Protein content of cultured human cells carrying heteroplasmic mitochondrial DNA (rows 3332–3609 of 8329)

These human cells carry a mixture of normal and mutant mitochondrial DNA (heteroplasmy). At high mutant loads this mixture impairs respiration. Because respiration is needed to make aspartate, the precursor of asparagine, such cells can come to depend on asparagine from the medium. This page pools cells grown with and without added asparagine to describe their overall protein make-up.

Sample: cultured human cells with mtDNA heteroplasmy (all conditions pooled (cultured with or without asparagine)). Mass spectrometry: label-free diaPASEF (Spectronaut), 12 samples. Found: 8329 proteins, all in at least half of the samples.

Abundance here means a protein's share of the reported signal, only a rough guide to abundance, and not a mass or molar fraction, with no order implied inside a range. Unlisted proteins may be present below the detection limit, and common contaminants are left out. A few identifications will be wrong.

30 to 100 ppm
gene	accession	description
AASDHPPT	Q9NRN7	L-aminoadipate-semialdehyde dehydrogenase-phosphopantetheinyl transferase
AASS	Q9UDR5	Alpha-aminoadipic semialdehyde synthase, mitochondrial
ABCC3	O15438	ATP-binding cassette sub-family C member 3
ACOT8	O14734	Acyl-coenzyme A thioesterase 8
ACSF2	Q96CM8	Medium-chain acyl-CoA ligase ACSF2, mitochondrial
ADGRE5	P48960	Adhesion G protein-coupled receptor E5
AIDA	Q96BJ3	Axin interactor, dorsalization-associated protein
AJUBA	Q96IF1	LIM domain-containing protein ajuba
AKTIP	Q9H8T0	AKT-interacting protein
AP1S1	P61966	AP-1 complex subunit sigma-1A
APLP2	Q06481	Amyloid beta precursor like protein 2
APOBEC3B	Q9UH17	DNA dC->dU-editing enzyme APOBEC-3B
ARAP2	Q8WZ64	Arf-GAP with Rho-GAP domain, ANK repeat and PH domain-containing protein 2
ARFGEF2	Q9Y6D5	Brefeldin A-inhibited guanine nucleotide-exchange protein 2
ARFRP1	Q13795	ADP-ribosylation factor-related protein 1
ARHGAP18	Q8N392	Rho GTPase-activating protein 18
ARHGEF40	Q8TER5	Rho guanine nucleotide exchange factor 40
ARL6IP6	Q8N6S5	ADP-ribosylation factor-like protein 6-interacting protein 6
ATAD2	Q6PL18	ATPase family AAA domain-containing protein 2
ATM	Q13315	Serine-protein kinase ATM
ATP11A	P98196	Phospholipid-transporting ATPase IH
ATP13A2	Q9NQ11	Polyamine-transporting ATPase 13A2
ATP6AP1	Q15904	V-type proton ATPase subunit S1
ATP6AP2	O75787	Renin receptor
B2R514	B2R514	COP9 signalosome complex subunit 6
B4DYZ1	B4DYZ1	ATP-dependent RNA helicase
B4E2F2	B4E2F2	cDNA FLJ61068, highly similar to Amyloid beta A4 protein-bindingfamily B member 2 (Fe65-like protein)
BCL7B	Q9BQE9	B-cell CLL/lymphoma 7 protein family member B
BDH1	Q02338	D-beta-hydroxybutyrate dehydrogenase, mitochondrial
BPHL	Q86WA6	Serine hydrolase BPHL
BRAP	Q7Z569	BRCA1-associated protein
C12orf57	Q99622	Protein C10
CADM4	Q8NFZ8	Cell adhesion molecule 4
CARHSP1	Q9Y2V2	Calcium-regulated heat-stable protein 1
CBFB	Q13951	Core-binding factor subunit beta
CCNH	P51946	Cyclin-H
CD55	P08174	Complement decay-accelerating factor
CDIPT	O14735	CDP-diacylglycerol--inositol 3-phosphatidyltransferase
CDK5	Q00535	Cyclin-dependent kinase 5
CEP131	Q9UPN4	Centrosomal protein of 131 kDa
CFAP20	Q9Y6A4	Cilia- and flagella-associated protein 20
CHAF1A	Q13111	Chromatin assembly factor 1 subunit A
CHMP5	Q9NZZ3	Charged multivesicular body protein 5
CIT	O14578	Citron Rho-interacting kinase
CLCC1	Q96S66	Chloride channel CLIC-like protein 1
CNOT3	O75175	CCR4-NOT transcription complex subunit 3
COG4	A0A024QZ89	Conserved oligomeric Golgi complex subunit 4
COG5	Q9UP83	Conserved oligomeric Golgi complex subunit 5
COMMD3-BMI1	R4GMX3	COMMD3-BMI1 readthrough
COMMD4	Q9H0A8	COMM domain-containing protein 4
COPS7A	Q9UBW8	COP9 signalosome complex subunit 7a
COQ6	Q9Y2Z9	Ubiquinone biosynthesis monooxygenase COQ6, mitochondrial
CORO2A	Q92828	Coronin-2A
CPSF3	Q9UKF6	Cleavage and polyadenylation specificity factor subunit 3
CTBP2	P56545	C-terminal-binding protein 2
CYB5A	P00167	Cytochrome b5
CYBC1	Q9BQA9	Cytochrome b-245 chaperone 1
DBR1	Q9UK59	Lariat debranching enzyme
DCAF13	Q9NV06	DDB1- and CUL4-associated factor 13
DDX10	Q13206	Probable ATP-dependent RNA helicase DDX10
DHX57	Q6P158	Putative ATP-dependent RNA helicase DHX57
DICER1	Q9UPY3	Endoribonuclease Dicer
DIP2B	Q9P265	Disco-interacting protein 2 homolog B
DIPK2A	Q8NDZ4	Divergent protein kinase domain 2A
DUSP23	Q9BVJ7	Dual specificity protein phosphatase 23
EDEM3	Q9BZQ6	ER degradation-enhancing alpha-mannosidase-like protein 3
EEFSEC	P57772	Selenocysteine-specific elongation factor
EIF2AK4	Q9P2K8	eIF-2-alpha kinase GCN2
ELL	P55199	RNA polymerase II elongation factor ELL
ELOVL5	Q9NYP7	Very long chain fatty acid elongase 5
EML4	Q9HC35	Echinoderm microtubule-associated protein-like 4
ENTR1	Q96C92	Endosome-associated-trafficking regulator 1
ENY2	Q9NPA8	Transcription and mRNA export factor ENY2
EP400	Q96L91	E1A-binding protein p400
ERAL1	O75616	GTPase Era, mitochondrial
FAM91A1	Q658Y4	Protein FAM91A1
FBLIM1	Q8WUP2	Filamin-binding LIM protein 1
FBN2	P35556	Fibrillin-2
FHIP2A	Q5W0V3	FHF complex subunit HOOK interacting protein 2A
FHL1	Q13642	Four and a half LIM domains protein 1
FRYL	O94915	Protein furry homolog-like
GCC1	Q96CN9	GRIP and coiled-coil domain-containing protein 1
GCLM	P48507	Glutamate--cysteine ligase regulatory subunit
GEMIN2	O14893	Gem-associated protein 2
GET4	Q7L5D6	Golgi to ER traffic protein 4 homolog
GHITM	Q9H3K2	Growth hormone-inducible transmembrane protein
GLE1	Q53GS7	mRNA export factor GLE1
GLT8D1	Q68CQ7	Glycosyltransferase 8 domain-containing protein 1
GLTP	Q9NZD2	Glycolipid transfer protein
GMDS	O60547	GDP-mannose 4,6 dehydratase
GNL2	Q13823	Nucleolar GTP-binding protein 2
GNL3L	Q9NVN8	Guanine nucleotide-binding protein-like 3-like protein
GOLGA3	Q08378	Golgin subfamily A member 3
GOLIM4	O00461	Golgi integral membrane protein 4
GPAT4	Q86UL3	Glycerol-3-phosphate acyltransferase 4
GPATCH8	Q9UKJ3	G patch domain-containing protein 8
GRPEL2	Q8TAA5	GrpE protein homolog 2, mitochondrial
GSR	P00390	Glutathione reductase, mitochondrial
GTF2H1	P32780	General transcription factor IIH subunit 1
GULP1	Q9UBP9	PTB domain-containing engulfment adapter protein 1
HAX1	O00165	HCLS1-associated protein X-1
HEG1	A0A994J6K3	Heart development protein with EGF like domains 1
HMG20A	Q9NP66	High mobility group protein 20A
HSF1	Q00613	Heat shock factor protein 1
HSPA4L	O95757	Heat shock 70 kDa protein 4L
HTATSF1	O43719	17S U2 SnRNP complex component HTATSF1
HYI	Q5T013	Putative hydroxypyruvate isomerase
HYPK	Q9NX55	Huntingtin-interacting protein K
IDH3G	P51553	Isocitrate dehydrogenase [NAD] subunit gamma, mitochondrial
IGBP1	P78318	Immunoglobulin-binding protein 1
IGF1R	P08069	Insulin-like growth factor 1 receptor
IL1RAP	Q9NPH3	Interleukin-1 receptor accessory protein
INCENP	Q9NQS7	Inner centromere protein
INPP1	P49441	Inositol polyphosphate 1-phosphatase
INPP5K	Q9BT40	Inositol polyphosphate 5-phosphatase K
INTS13	Q9NVM9	Integrator complex subunit 13
IRAK1	P51617	Interleukin-1 receptor-associated kinase 1
JMJD6	Q6NYC1	Bifunctional arginine demethylase and lysyl-hydroxylase JMJD6
KDM4B	A0A0C4DFL8	[histone H3]-trimethyl-L-lysine(9) demethylase
KIN	O60870	DNA/RNA-binding protein KIN17
KLF12	Q9Y4X4	Krueppel-like factor 12
KNTC1	P50748	Kinetochore-associated protein 1
KPNA4	O00629	Importin subunit alpha-3
LACTB2	Q53H82	Endoribonuclease LACTB2
LPCAT1	Q8NF37	Lysophosphatidylcholine acyltransferase 1
LTBP2	Q14767	Latent-transforming growth factor beta-binding protein 2
MAD2L1BP	Q15013	MAD2L1-binding protein
MBD1	Q9UIS9	Methyl-CpG-binding domain protein 1
MCCC2	Q9HCC0	Methylcrotonoyl-CoA carboxylase beta chain, mitochondrial
MELTF	P08582	Melanotransferrin
METAP1	P53582	Methionine aminopeptidase 1
METTL15	A6NJ78	12S rRNA N(4)-cytidine methyltransferase METTL15
MFGE8	Q08431	Lactadherin
MGAT4B	Q9UQ53	Alpha-1,3-mannosyl-glycoprotein 4-beta-N-acetylglucosaminyltransferase B
MICU2	Q8IYU8	Calcium uptake protein 2, mitochondrial
MON2	Q7Z3U7	Protein MON2 homolog
MPHOSPH10	O00566	U3 small nucleolar ribonucleoprotein protein MPP10
MRPL51	Q4U2R6	Large ribosomal subunit protein mL51
MSH3	P20585	DNA mismatch repair protein Msh3
MSRB2	Q9Y3D2	Methionine-R-sulfoxide reductase B2, mitochondrial
MTAP	Q13126	S-methyl-5'-thioadenosine phosphorylase
MTPAP	Q9NVV4	Poly(A) RNA polymerase, mitochondrial
MTPN	P58546	Myotrophin
MXRA8	Q9BRK3	Matrix remodeling-associated protein 8
MYL6B	P14649	Myosin light chain 6B
NAA30	Q147X3	N-alpha-acetyltransferase 30
NCAPH	Q15003	Condensin complex subunit 2
NCOR1	O75376	Nuclear receptor corepressor 1
NCOR2	Q9Y618	Nuclear receptor corepressor 2
NECTIN3	Q9NQS3	Nectin-3
NEMP1	O14524	Nuclear envelope integral membrane protein 1
NFATC2IP	Q8NCF5	NFATC2-interacting protein
NIP7	Q9Y221	60S ribosome subunit biogenesis protein NIP7 homolog
NLE1	Q9NVX2	Notchless protein homolog 1
NOM1	Q5C9Z4	Nucleolar MIF4G domain-containing protein 1
NOMO1	Q15155	BOS complex subunit NOMO1
NR2C2	P49116	Nuclear receptor subfamily 2 group C member 2
NRM	Q8IXM6	Nurim
NSUN5	Q96P11	28S rRNA (cytosine-C(5))-methyltransferase
NTM	Q9P121	Neurotrimin
OAS3	Q9Y6K5	2'-5'-oligoadenylate synthase 3
ORC3	Q9UBD5	Origin recognition complex subunit 3
ORMDL2	Q53FV1	ORM1-like protein 2
PACSIN2	Q9UNF0	Protein kinase C and casein kinase substrate in neurons protein 2
PAX6	P26367	Paired box protein Pax-6
PCID2	Q5JVF3	PCI domain-containing protein 2
PCM1	A0A5H1ZRS1	Pericentriolar material 1
PCNT	O95613	Pericentrin
PDGFC	Q9NRA1	Platelet-derived growth factor C
PDP1	Q9P0J1	[Pyruvate dehydrogenase [acetyl-transferring]]-phosphatase 1, mitochondrial
PHIP	Q8WWQ0	PH-interacting protein
PIAS3	Q9Y6X2	E3 SUMO-protein ligase PIAS3
PIK3C2A	O00443	Phosphatidylinositol 4-phosphate 3-kinase C2 domain-containing subunit alpha
PISD	Q9UG56	Phosphatidylserine decarboxylase proenzyme, mitochondrial
PITPNM2	Q9BZ72	Membrane-associated phosphatidylinositol transfer protein 2
PLCD3	Q8N3E9	1-phosphatidylinositol 4,5-bisphosphate phosphodiesterase delta-3
PMVK	Q15126	Phosphomevalonate kinase
PPARD	Q03181	Peroxisome proliferator-activated receptor delta
PPP4C	P60510	Serine/threonine-protein phosphatase 4 catalytic subunit
PPP5C	P53041	Serine/threonine-protein phosphatase 5
PPP6R3	Q5H9R7	Serine/threonine-protein phosphatase 6 regulatory subunit 3
PRIM2	P49643	DNA primase large subunit
PTGIS	Q16647	Prostacyclin synthase
PTMS	P20962	Parathymosin
PTPN23	Q9H3S7	Tyrosine-protein phosphatase non-receptor type 23
PTPN9	P43378	Tyrosine-protein phosphatase non-receptor type 9
PTPRK	Q15262	Receptor-type tyrosine-protein phosphatase kappa
PTPRM	P28827	Receptor-type tyrosine-protein phosphatase mu
Q86U75	Q86U75	Dihydropyrimidinase-like 2
RAB8A	P61006	Ras-related protein Rab-8A
RAP2C	Q9Y3L5	Ras-related protein Rap-2c
RBPMS	Q93062	RNA-binding protein with multiple splicing
RHOT1	Q8IXI2	Mitochondrial Rho GTPase 1
RIPK1	Q13546	Receptor-interacting serine/threonine-protein kinase 1
RNF213	Q63HN8	E3 ubiquitin-protein ligase RNF213
RNGTT	O60942	mRNA-capping enzyme
ROR1	Q01973	Inactive tyrosine-protein kinase transmembrane receptor ROR1
RPS6KA3	P51812	Ribosomal protein S6 kinase alpha-3
RPTOR	Q8N122	Regulatory-associated protein of mTOR
RRAGC	Q9HB90	Ras-related GTP-binding protein C
RSRC2	Q7L4I2	Arginine/serine-rich coiled-coil protein 2
RTF1	Q92541	RNA polymerase-associated protein RTF1 homolog
RUSF1	Q96GQ5	RUS family member 1
SAMD1	Q6SPF0	Sterile alpha motif domain-containing protein 1
SCOC	Q9UIL1	Short coiled-coil protein
SCYL2	Q6P3W7	SCY1-like protein 2
SEC11A	P67812	Signal peptidase complex catalytic subunit SEC11A
SEC22A	Q96IW7	Vesicle-trafficking protein SEC22a
SEC62	Q99442	Translocation protein SEC62
SEL1L	Q9UBV2	Protein sel-1 homolog 1
SELENOT	P62341	Thioredoxin reductase-like selenoprotein T
SEMA3B	Q13214	Semaphorin-3B
SERAC1	Q96JX3	Protein SERAC1
SETD7	Q8WTS6	Histone-lysine N-methyltransferase SETD7
SLC29A1	Q99808	Equilibrative nucleoside transporter 1
SLC33A1	O00400	Acetyl-coenzyme A transporter 1
SLC35F2	Q8IXU6	Solute carrier family 35 member F2
SLC39A7	Q92504	Zinc transporter SLC39A7
SLC7A11	Q9UPY5	Cystine/glutamate transporter
SLC9A7	Q96T83	Sodium/hydrogen exchanger 7
SLX9	Q9NSI2	Ribosome biogenesis protein SLX9 homolog
SMARCAL1	Q9NZC9	SWI/SNF-related matrix-associated actin-dependent regulator of chromatin subfamily A-like protein 1
SMC5	Q8IY18	Structural maintenance of chromosomes protein 5
SNX33	Q8WV41	Sorting nexin-33
SPG21	Q9NZD8	Maspardin
SR-A1	A0A024QZH6	Serine arginine-rich pre-mRNA splicing factor SR-A1, isoform CRA_a
SRBD1	Q8N5C6	S1 RNA-binding domain-containing protein 1
SSU72	Q9NP77	RNA polymerase II subunit A C-terminal domain phosphatase SSU72
STAT6	P42226	Signal transducer and activator of transcription 6
SUSD5	O60279	Sushi domain-containing protein 5
SYDE1	Q6ZW31	Rho GTPase-activating protein SYDE1
TBCC	Q15814	Tubulin-specific chaperone C
TBCE	Q15813	Tubulin-specific chaperone E
TERF2IP	Q9NYB0	Telomeric repeat-binding factor 2-interacting protein 1
TERT	O14746	Telomerase reverse transcriptase
TFCP2	Q12800	Alpha-globin transcription factor CP2
THEM6	Q8WUY1	Protein THEM6
THOC5	Q13769	THO complex subunit 5
THOC7	Q6I9Y2	THO complex subunit 7
TIGAR	Q9NQ88	Fructose-2,6-bisphosphatase TIGAR
TM9SF4	Q92544	Transmembrane 9 superfamily member 4
TMEM222	Q9H0R3	Transmembrane protein 222
TMEM230	Q96A57	Transmembrane protein 230
TMX4	Q9H1E5	Thioredoxin-related transmembrane protein 4
TNC	P24821	Tenascin
TOE1	Q96GM8	Target of EGR1 protein 1
TP53I3	Q53FA7	Quinone oxidoreductase PIG3
TPST2	O60704	Protein-tyrosine sulfotransferase 2
TRIM21	P19474	E3 ubiquitin-protein ligase TRIM21
TRIM27	P14373	Zinc finger protein RFP
TRIM33	A0A024R0F6	Tripartite motif-containing 33, isoform CRA_a
TRIM58	Q8NG06	E3 ubiquitin-protein ligase TRIM58
TRIP13	Q15645	Pachytene checkpoint protein 2 homolog
TRIR	Q9BQ61	Telomerase RNA component interacting RNase
TRMT2A	Q8IZ69	tRNA (uracil-5-)-methyltransferase homolog A
TUBB3	Q13509	Tubulin beta-3 chain
TVP23C/TVP23B	Q96ET8	Golgi apparatus membrane protein TVP23 homolog C
UAP1L1	Q3KQV9	UDP-N-acetylhexosamine pyrophosphorylase-like protein 1
UBE2E2	Q96LR5	Ubiquitin-conjugating enzyme E2 E2
UBE4B	O95155	Ubiquitin conjugation factor E4 B
UBQLN2	Q9UHD9	Ubiquilin-2
UBXN6	Q9BZV1	UBX domain-containing protein 6
UHRF1	Q96T88	E3 ubiquitin-protein ligase UHRF1
USE1	Q9NZ43	Vesicle transport protein USE1
VEZT	Q9HBM0	Vezatin
VPS16	Q9H269	Vacuolar protein sorting-associated protein 16 homolog
VPS18	Q9P253	Vacuolar protein sorting-associated protein 18 homolog
VPS26B	Q4G0F5	Vacuolar protein sorting-associated protein 26B
VPS53	Q5VIR6	Vacuolar protein sorting-associated protein 53 homolog
VPS8	Q8N3P4	Vacuolar protein sorting-associated protein 8 homolog
WASHC2A	Q641Q2	WASH complex subunit 2A
WASHC5	Q12768	WASH complex subunit 5
WDR4	P57081	tRNA (guanine-N(7)-)-methyltransferase non-catalytic subunit WDR4
WDR77	Q9BQA1	Methylosome protein WDR77
XRCC4	Q13426	DNA repair protein XRCC4
XXYLT1	Q8NBI6	Xyloside xylosyltransferase 1
ZNF512	Q96ME7	Zinc finger protein 512
ZRANB2	O95218	Zinc finger Ran-binding domain-containing protein 2